Title: rplT (50S ribosomal protein L20) in Vibrio parahaemolyticus

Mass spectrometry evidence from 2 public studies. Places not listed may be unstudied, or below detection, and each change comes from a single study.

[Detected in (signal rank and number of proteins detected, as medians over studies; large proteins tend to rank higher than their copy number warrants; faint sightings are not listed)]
  biofilm | no. 130 of 1600 (1 study)
  cultured cells | no. 290 of 2200 (1 study)

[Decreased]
  Δhcp2 (inactive T6SS2) vs hcp2 intact, both Δhcp1, in culture medium of Vibrio parahaemolyticus RIMD 2210633 Δhcp1 expressing TfoX, grown in LB with arabinose: 2.9× (n=3)